Valine supplementation of Escherichia coli with editing-deficient isoleucyl-tRNA synthetase and clpB deletion

Escherichia coli lacking the disaggregase ClpB and carrying an editing-deficient isoleucyl-tRNA synthetase were grown with or without added valine. Because the defective enzyme cannot clear valine mischarged onto isoleucine tRNA, extra valine raises the rate of isoleucine-to-valine substitution across the proteome.

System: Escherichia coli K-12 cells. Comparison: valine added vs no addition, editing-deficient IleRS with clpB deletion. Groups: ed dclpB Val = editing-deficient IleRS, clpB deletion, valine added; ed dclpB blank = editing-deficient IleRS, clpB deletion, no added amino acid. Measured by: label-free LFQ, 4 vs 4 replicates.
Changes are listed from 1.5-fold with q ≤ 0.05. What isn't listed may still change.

Of 1974 proteins compared, 167 were higher and 233 lower in “ed dclpB Val” than in “ed dclpB blank”.

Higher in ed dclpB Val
• hiuH [37×, 4/4 agree]
• fxsA [6.8×, 4/4 agree]
• mutM [6.6×, 4/4 agree]
• ybfA [5.8×, 4/4 agree]
• yegR [4.4×, 4/4 agree]
• gltP [4.4×, 4/4 agree]
• ibpB [4.3×, 4/4 agree]
• ycjF [4.3×, 4/4 agree]
• ymgG [4.2×, 4/4 agree]
• dnaJ [4.1×, 4/4 agree]
• hslO [4.1×, 4/4 agree]
• htpG [4×, 4/4 agree]
• dnaK [3.9×, 4/4 agree]
• hslV [3.9×, 4/4 agree]
• treC [3.7×, 4/4 agree]
• groES [3.6×, 4/4 agree]
• yfdX [3.6×, 4/4 agree]
• groEL [3.5×, 4/4 agree]
• betT [3.4×, 4/4 agree]
• ibpA [3.4×, 4/4 agree]
• ymgD [3.3×, 4/4 agree]
• ybeD [3.3×, 4/4 agree]
• betB [3.1×, 4/4 agree]
• ycjX [3.1×, 4/4 agree]
• lon [3.1×, 4/4 agree]
• fadE [3×, 4/4 agree]
• nrdD [3×, 4/4 agree]
• grpE [2.9×, 4/4 agree]
• ydeI [2.8×, 4/4 agree]
• cysA [2.8×, 4/4 agree]
• msrP [2.8×, 4/4 agree]
• sdaC [2.7×, 4/4 agree]
• gntT [2.5×, 4/4 agree]
• ldhA [2.5×, 4/4 agree]
• rlmE [2.5×, 4/4 agree]
• hslU [2.4×, 4/4 agree]
• hslJ [2.4×, 4/4 agree]
• sodC [2.4×, 4/4 agree]
• ydcY [2.4×, 3/3 agree]
• cysH [2.3×, 4/4 agree]
• asnA [2.3×, 4/4 agree]
• proX [2.3×, 4/4 agree]
• cnoX [2.3×, 4/4 agree]
• sbp [2.2×, 4/4 agree]
• yaiA [2.2×, 4/4 agree]
• cysP [2.2×, 4/4 agree]
• pflA [2.2×, 4/4 agree]
• ynfD [2.2×, 3/3 agree]
• clpA [2.2×, 4/4 agree]
• ybhG [2.2×, 4/4 agree]
• secB [2.2×, 3/3 agree]
• gcvT [2.2×, 4/4 agree]
• ybeZ [2.1×, 4/4 agree]
• yegP [2.1×, 4/4 agree]
• ivy [2.1×, 4/4 agree]
• zntA [2.1×, 4/4 agree]
• clpS [2.1×, 4/4 agree]
• bioB [2.1×, 4/4 agree]
• yhhA [2×, 4/4 agree]
• eco [2×, 4/4 agree]
• ybgS [2×, 4/4 agree]
• yciN [2×, 4/4 agree]
• bioD1 [2×, 4/4 agree]
• pstS [2×, 4/4 agree]
• rpoS [2×, 4/4 agree]
• speB [2×, 4/4 agree]
• fadD [2×, 4/4 agree]
• yjbJ [1.9×, 4/4 agree]
• dgcJ [1.9×, 4/4 agree]
• nanM [1.9×, 4/4 agree]
• rsmJ [1.9×, 4/4 agree]
• ygdI [1.9×, 4/4 agree]
• ihfB [1.9×, 4/4 agree]
• hfq [1.9×, 4/4 agree]
• lapA [1.9×, 4/4 agree]
• cysW [1.8×, 4/4 agree]
• yedP [1.8×, 4/4 agree]
• yggX [1.8×, 4/4 agree]
• crl [1.8×, 4/4 agree]
• prlC [1.8×, 4/4 agree]
• otsA [1.8×, 4/4 agree]
• yebF [1.8×, 4/4 agree]
• cdd [1.8×, 4/4 agree]
• dadA [1.8×, 4/4 agree]
• yqjK [1.8×, 4/4 agree]
• yodD [1.8×, 4/4 agree]
• moaA [1.8×, 3/3 agree]
• zapB [1.8×, 4/4 agree]
• sra [1.8×, 4/4 agree]
• cohE [1.8×, 4/4 agree]
• yqhD [1.8×, 4/4 agree]
• yceB [1.8×, 4/4 agree]
• sdaA [1.8×, 4/4 agree]
• rbsA [1.7×, 4/4 agree]
• tcyJ [1.7×, 4/4 agree]
• yhhM [1.7×, 4/4 agree]
• yccX [1.7×, 4/4 agree]
• osmY [1.7×, 4/4 agree]
• mlaC [1.7×, 4/4 agree]
• ackA [1.7×, 4/4 agree]
• ilvB [1.7×, 4/4 agree]
• deoA [1.7×, 4/4 agree]
• oxyR [1.7×, 4/4 agree]
• elaB [1.7×, 4/4 agree]
• rpiA [1.7×, 4/4 agree]
• loiP [1.7×, 4/4 agree]
• yoaE [1.7×, 4/4 agree]
• yqjC [1.7×, 4/4 agree]
• nanA [1.7×, 4/4 agree]
• grxB [1.7×, 4/4 agree]
• fbaB [1.7×, 4/4 agree]
• aceA [1.7×, 4/4 agree]
• raiA [1.7×, 4/4 agree]
• yeaD [1.7×, 4/4 agree]
• gnd [1.6×, 4/4 agree]
• uspE [1.6×, 4/4 agree]
• rbsB [1.6×, 4/4 agree]
• bioF [1.6×, 4/4 agree]
• dksA [1.6×, 4/4 agree]
• otsB [1.6×, 4/4 agree]
• yqjD [1.6×, 4/4 agree]
• cpxP [1.6×, 4/4 agree]
• mrp [1.6×, 4/4 agree]
• ihfA [1.6×, 4/4 agree]
• pspB [1.6×, 4/4 agree]
• nrdR [1.6×, 4/4 agree]
• speE [1.6×, 4/4 agree]
• mug [1.6×, 4/4 agree]
• rbfA [1.6×, 4/4 agree]
• ybaY [1.6×, 4/4 agree]
• kbl [1.6×, 4/4 agree]
• patA [1.6×, 4/4 agree]
• hscB [1.6×, 4/4 agree]
• eda [1.6×, 4/4 agree]
• gapA [1.6×, 4/4 agree]
• infB [1.6×, 4/4 agree]
• tcyP [1.6×, 4/4 agree]
• ompX [1.6×, 4/4 agree]
• aceB [1.6×, 4/4 agree]
• frdA [1.6×, 4/4 agree]
• usg [1.6×, 4/4 agree]
• tesB [1.6×, 4/4 agree]
• idi [1.6×, 4/4 agree]
• nlpE [1.5×, 4/4 agree]
• ftnA [1.5×, 4/4 agree]
• leuB [1.5×, 4/4 agree]
• glnH [1.5×, 4/4 agree]
• infC [1.5×, 4/4 agree]
• hflC [1.5×, 4/4 agree]
• moaB [1.5×, 4/4 agree]
• asnB [1.5×, 4/4 agree]
• argB [1.5×, 4/4 agree]
• matP [1.5×, 4/4 agree]
• metK [1.5×, 4/4 agree]
• dcrB [1.5×, 4/4 agree]
• artQ [1.5×, 4/4 agree]
• ybdR [1.5×, 4/4 agree]
• ompT [1.5×, 4/4 agree]
• potD [1.5×, 4/4 agree]
• glpD [1.5×, 4/4 agree]
• ndh [1.5×, 4/4 agree]
• ybjP [1.5×, 4/4 agree]
• ahpC [1.5×, 4/4 agree]
• htpX [1.5×, 4/4 agree]
• moaE [1.5×, 4/4 agree]
• amiD [1.5×, 4/4 agree]
• rpoD [1.5×, 4/4 agree]

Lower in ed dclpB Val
• nrdE [12×, 4/4 agree]
• gatZ [10×, 4/4 agree]
• mdtF [8.1×, 3/3 agree]
• puuC [8×, 3/3 agree]
• ydcI [7.8×, 3/3 agree]
• puuB [6.2×, 2/2 agree]
• puuA [6.1×, 3/3 agree]
• gatD [5.7×, 4/4 agree]
• ybdZ [5.6×, 2/2 agree]
• aroF [5.5×, 4/4 agree]
• fiu [5.5×, 4/4 agree]
• ybiX [5.3×, 4/4 agree]
• malM [5.2×, 4/4 agree]
• entC [5.2×, 4/4 agree]
• entB [5.2×, 4/4 agree]
• gatY [4.9×, 4/4 agree]
• lamB [4.8×, 4/4 agree]
• alaA [4.7×, 4/4 agree]
• hdeD [4.5×, 3/3 agree]
• mdtE [4.4×, 4/4 agree]
• gatA [3.9×, 3/3 agree]
• rlhA [3.8×, 4/4 agree]
• fepA [3.8×, 4/4 agree]
• yebV [3.8×, 3/3 agree]
• gadB [3.6×, 4/4 agree]
• malE [3.6×, 4/4 agree]
• entE [3.5×, 4/4 agree]
• glf [3.4×, 4/4 agree]
• entF [3.4×, 4/4 agree]
• ybjX [3.4×, 2/2 agree]
• cirA [3.3×, 4/4 agree]
• slp [3.3×, 4/4 agree]
• efeB [3.2×, 4/4 agree]
• rstA [3.2×, 4/4 agree]
• fadR [3.2×, 4/4 agree]
• aldA [3.1×, 4/4 agree]
• glgP [3.1×, 4/4 agree]
• puuE [3.1×, 3/3 agree]
• fepC [3.1×, 2/2 agree]
• entA [3×, 4/4 agree]
• hdeA [3×, 2/2 agree]
• treF [2.9×, 4/4 agree]
• epmB [2.9×, 3/3 agree]
• gadC [2.8×, 4/4 agree]
• metH [2.8×, 4/4 agree]
• rimO [2.8×, 4/4 agree]
• metE [2.7×, 4/4 agree]
• yoaC [2.6×, 4/4 agree]
• gadA [2.6×, 3/3 agree]
• puuR [2.6×, 4/4 agree]
• amyA [2.6×, 4/4 agree]
• dusB [2.6×, 3/3 agree]
• mrr [2.6×, 4/4 agree]
• uraA [2.5×, 3/3 agree]
• gatC [2.5×, 4/4 agree]
• epd [2.4×, 4/4 agree]
• rfbC [2.4×, 4/4 agree]
• malP [2.4×, 4/4 agree]
• glgC [2.4×, 4/4 agree]
• waaJ [2.4×, 4/4 agree]
• rpiR [2.4×, 4/4 agree]
• argA [2.4×, 4/4 agree]
• yddB [2.4×, 4/4 agree]
• ggt [2.3×, 4/4 agree]
• plsX [2.3×, 4/4 agree]
• ascG [2.2×, 3/3 agree]
• dcm [2.2×, 4/4 agree]
• dnaB [2.2×, 4/4 agree]
• yjhU [2.2×, 4/4 agree]
• yacC [2.2×, 4/4 agree]
• rclA [2.2×, 4/4 agree]
• emtA [2.2×, 4/4 agree]
• malT [2.2×, 4/4 agree]
• bioD2 [2.1×, 4/4 agree]
• glgX [2.1×, 4/4 agree]
• patD [2.1×, 4/4 agree]
• yibF [2.1×, 4/4 agree]
• fhuC [2.1×, 4/4 agree]
• evgA [2.1×, 4/4 agree]
• ugpC [2.1×, 4/4 agree]
• sucD [2.1×, 4/4 agree]
• yeiE [2.1×, 4/4 agree]
• malQ [2.1×, 4/4 agree]
• birA [2.1×, 4/4 agree]
• hexR [2.1×, 4/4 agree]
• cspB [2×, 2/2 agree]
• exoX [2×, 4/4 agree]
• tatD [2×, 2/2 agree]
• dctA [2×, 2/2 agree]
• evgS [2×, 4/4 agree]
• cueR [2×, 4/4 agree]
• gsk [2×, 4/4 agree]
• pyrD [2×, 4/4 agree]
• livJ [2×, 4/4 agree]
• kefC [2×, 4/4 agree]
• eutC [2×, 4/4 agree]
• sucC [1.9×, 4/4 agree]
• surE [1.9×, 4/4 agree]
• mdoB [1.9×, 4/4 agree]
• recJ [1.9×, 4/4 agree]
• cfa [1.9×, 4/4 agree]
• fhuE [1.9×, 4/4 agree]
• yfdH [1.9×, 4/4 agree]
• pqqL [1.9×, 4/4 agree]
• dps [1.9×, 4/4 agree]
• ilvH [1.9×, 4/4 agree]
• eutB [1.9×, 4/4 agree]
• trhO [1.9×, 4/4 agree]
• feoB [1.9×, 4/4 agree]
• ampD [1.9×, 3/3 agree]
• rpsT [1.9×, 4/4 agree]
• codB [1.9×, 4/4 agree]
• yajD [1.9×, 4/4 agree]
• ucpA [1.9×, 3/3 agree]
• rfbB [1.8×, 4/4 agree]
• yciH [1.8×, 4/4 agree]
• iclR [1.8×, 3/3 agree]
• malY [1.8×, 4/4 agree]
• greB [1.8×, 3/3 agree]
• lysC [1.8×, 4/4 agree]
• waaU [1.8×, 4/4 agree]
• grcA [1.8×, 4/4 agree]
• amiA [1.8×, 4/4 agree]
• hsdR [1.8×, 4/4 agree]
• acs [1.8×, 4/4 agree]
• cobT [1.8×, 4/4 agree]
• pepP [1.8×, 4/4 agree]
• ubiT [1.8×, 4/4 agree]
• uvrY [1.8×, 4/4 agree]
• narP [1.8×, 4/4 agree]
• wecC [1.8×, 4/4 agree]
• fimC [1.8×, 4/4 agree]
• aas [1.7×, 4/4 agree]
• glmS [1.7×, 4/4 agree]
• rfbA [1.7×, 4/4 agree]
• acnB [1.7×, 4/4 agree]
• yjjU [1.7×, 4/4 agree]
• adhP [1.7×, 4/4 agree]
• pepE [1.7×, 4/4 agree]
• waaS [1.7×, 4/4 agree]
• trmD [1.7×, 4/4 agree]
• yfiB [1.7×, 4/4 agree]
• hemA [1.7×, 4/4 agree]
• dkgB [1.7×, 4/4 agree]
• wbbK [1.7×, 4/4 agree]
• metAS [1.7×, 4/4 agree]
• actP [1.7×, 2/2 agree]
• ybhA [1.7×, 4/4 agree]
• yhdE [1.7×, 4/4 agree]
• acpS [1.7×, 4/4 agree]
• ilvI [1.7×, 4/4 agree]
• trkA [1.7×, 4/4 agree]
• tag [1.7×, 3/3 agree]
• sthA [1.7×, 4/4 agree]
• ruvB [1.7×, 4/4 agree]
• rpoN [1.7×, 4/4 agree]
• rsxC [1.7×, 4/4 agree]
• ypdB [1.7×, 4/4 agree]
• dgt [1.7×, 4/4 agree]
• ispA [1.6×, 4/4 agree]
• ilvC [1.6×, 4/4 agree]
• maa [1.6×, 3/3 agree]
• astC [1.6×, 4/4 agree]
• dapB [1.6×, 4/4 agree]
• yhdP [1.6×, 4/4 agree]
• gdhA [1.6×, 4/4 agree]
• carB [1.6×, 4/4 agree]
• bcsG [1.6×, 4/4 agree]
• mgtA [1.6×, 4/4 agree]
• guaC [1.6×, 4/4 agree]
• guaB [1.6×, 4/4 agree]
• hsdS [1.6×, 4/4 agree]
• rbbA [1.6×, 4/4 agree]
• speC [1.6×, 4/4 agree]
• ggaR [1.6×, 4/4 agree]
• bisC [1.6×, 4/4 agree]
• thyA [1.6×, 4/4 agree]
• ubiC [1.6×, 4/4 agree]
• wbbI [1.6×, 4/4 agree]
• pntA [1.6×, 4/4 agree]
• ispU [1.6×, 4/4 agree]
• alr [1.6×, 4/4 agree]
• ycjY [1.6×, 2/2 agree]
• appA [1.6×, 4/4 agree]
• yrfG [1.6×, 4/4 agree]
• sppA [1.6×, 4/4 agree]
• pqqU [1.6×, 4/4 agree]
• yedE [1.6×, 4/4 agree]
• nuoE [1.6×, 4/4 agree]
• gltB [1.6×, 4/4 agree]
• clsB [1.6×, 4/4 agree]
• glnL [1.6×, 4/4 agree]
• yjiA [1.6×, 4/4 agree]
• argT [1.6×, 4/4 agree]
• rsmE [1.6×, 4/4 agree]
• pyrC [1.6×, 4/4 agree]
• yegS [1.5×, 3/3 agree]
• gcd [1.5×, 4/4 agree]
• sucB [1.5×, 4/4 agree]
• yheO [1.5×, 4/4 agree]
• rluF [1.5×, 4/4 agree]
• gntR [1.5×, 4/4 agree]
• ugpQ [1.5×, 4/4 agree]
• mtfA [1.5×, 4/4 agree]
• gltD [1.5×, 4/4 agree]
• kch [1.5×, 4/4 agree]
• rlmN [1.5×, 4/4 agree]
• waaO [1.5×, 4/4 agree]
• nudK [1.5×, 4/4 agree]
• yncE [1.5×, 4/4 agree]
• sanA [1.5×, 4/4 agree]
• sufB [1.5×, 4/4 agree]
• waaB [1.5×, 2/2 agree]
• rsmI [1.5×, 4/4 agree]
• coaA [1.5×, 4/4 agree]
• hemD [1.5×, 3/3 agree]
• fruK [1.5×, 4/4 agree]

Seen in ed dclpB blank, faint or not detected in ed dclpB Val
• glsA1 [4/4 replicates]
• lpxD [4/4 replicates]
• nirB [4/4 replicates]
• topB [4/4 replicates]
• cusR [4/4 replicates]
• fes [4/4 replicates]
• glnP [4/4 replicates]
• fhuF [4/4 replicates]
• ylaC [4/4 replicates]
• malK [4/4 replicates]
• fecR [4/4 replicates]
• narG [4/4 replicates]
• dgcP [4/4 replicates]
• uidR [4/4 replicates]
• glxK [4/4 replicates]
• glnK [4/4 replicates]

The heat-shock chaperone network (DnaK, DnaJ, GrpE, GroEL, GroES, HtpG, IbpA, IbpB) and the proteases HslV and Lon are higher with valine. The stationary-phase sigma factor RpoS is also higher. Lower proteins include maltose uptake (MalE, MalM, LamB), galactitol metabolism (GatA, GatD, GatY, GatZ), enterobactin synthesis and putrescine utilisation.